# IL18BP Interleukin-18-binding protein, Homo sapiens

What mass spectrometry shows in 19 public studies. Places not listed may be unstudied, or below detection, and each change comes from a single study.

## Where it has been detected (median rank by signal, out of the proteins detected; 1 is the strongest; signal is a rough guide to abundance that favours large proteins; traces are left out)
* urine	#96 of 1100 (11 studies, middle half 74 to 140)
* cerebrospinal fluid	#600 of 1600 (3 studies, 270 to 630)

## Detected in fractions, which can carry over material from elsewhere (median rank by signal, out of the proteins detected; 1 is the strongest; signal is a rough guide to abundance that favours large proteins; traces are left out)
* blood plasma, perchloric acid-soluble fraction	#190 of 660 (1 study)

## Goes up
* human blood outgrowth endothelial cells grown in culture | interferon gamma vs untreated | quantified only in BOEC IFNγ (n=3)
* concentrated conditioned medium of human bone marrow-derived multipotent stromal cells cultured in serum-free medium | IFN-gamma vs untreated | quantified only in IFN-gamma (n=4)
* concentrated conditioned medium of human bone marrow-derived multipotent stromal cells cultured in serum-free medium | CHIR99021 plus IFN-gamma vs untreated | quantified only in CHIR + IFN-gamma (n=4)
* cultured human brain endothelial cells | interferon gamma vs untreated | quantified only in Brain IFNγ (n=3)
* cultured human cardiac endothelial cells | interferon gamma vs untreated | quantified only in Cardiac IFNγ (n=3)
* cultured human umbilical vein endothelial cells | interferon gamma vs untreated | quantified only in HUVEC IFNγ (n=3)
* cultured human kidney endothelial cells | interferon gamma vs untreated | quantified only in Kidney IFNγ (n=3)
* cultured human liver endothelial cells | interferon gamma vs untreated | quantified only in Liver IFNγ (n=3)
* secretome (serum-free conditioned medium) of PMA-differentiated human THP-1 macrophages | M1 polarization (LPS + IFN-γ, 24 h) vs resting M0, serglycin knockout cells | quantified only in KO M1 (n=3)

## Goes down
* concentrated conditioned medium of human bone marrow-derived multipotent stromal cells cultured in serum-free medium | CHIR99021 plus IFN-gamma vs IFN-gamma alone | 2.3× (n=4)
* cerebrospinal fluid from human patients | subarachnoid hemorrhage vs control | 2.4× (n=4)
* urine of adult people | CKD stage 3 vs healthy controls | 2.7× (n=6)
* urine of adult people | CKD stage 5 vs healthy controls | 69× (n=6)
* urine of adult people | CKD stage 5 vs CKD stage 1 | 39× (n=9)